ZMO1498 Histidine triad (HIT) protein in Zymomonas mobilis

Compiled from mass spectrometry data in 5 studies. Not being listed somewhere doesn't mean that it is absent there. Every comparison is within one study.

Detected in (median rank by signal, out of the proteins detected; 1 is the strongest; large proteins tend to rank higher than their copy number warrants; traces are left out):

cultured cells: rank 320 of 1500 (5 studies, 280 to 560)

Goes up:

100% hydrolysate vs minimal medium, in Zymomonas mobilis ZM4 cultures grown anaerobically: 1.5-fold (n=3)

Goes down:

cellobiose-adapted growth vs glucose growth, in cell pellets of Zymomonas mobilis ZM4 expressing Caulobacter crescentus glycosyl hydrolase GH3: 1.6-fold (n=3)